## HMGCS1, 3-hydroxy-3-methylglutaryl-CoA synthase 1 (soluble) in Equus caballus

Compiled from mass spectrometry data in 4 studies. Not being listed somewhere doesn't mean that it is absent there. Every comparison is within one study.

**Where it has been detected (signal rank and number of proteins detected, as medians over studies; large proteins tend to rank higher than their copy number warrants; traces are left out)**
- yolk sac fluid: no. 120 of 660 (1 study)
- myofibroblasts: no. 450 of 3200 (1 study)
- right atrium: no. 2400 of 3900 (2 studies, 2100 to 2800)
- left ventricle: no. 2700 of 4500 (1 study)
- left atrium: no. 2700 of 4500 (1 study)
- right ventricle: no. 2800 of 4600 (1 study)